**MICAL1 ([F-actin]-monooxygenase MICAL1) in Bos taurus**

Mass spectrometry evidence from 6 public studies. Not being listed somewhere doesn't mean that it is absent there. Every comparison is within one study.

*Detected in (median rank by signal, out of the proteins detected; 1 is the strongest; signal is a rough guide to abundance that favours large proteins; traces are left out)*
MDBK cells  rank 550 of 3100 (1 study)
MDBK cells (Bos taurus with Caprine alphaherpesvirus 1)  rank 620 of 3100 (1 study)
oocytes  rank 320 of 840 (1 study)
embryo  rank 1100 of 1700 (1 study)
myoblasts  rank 2000 of 4800 (1 study)
granulosa cells  rank 2500 of 4100 (1 study)

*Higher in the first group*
heat inactivation after EV depletion vs heat inactivation before EV depletion [small extracellular vesicles isolated by ultracentrifugation from foetal bovine serum]: 2.1-fold (n=3)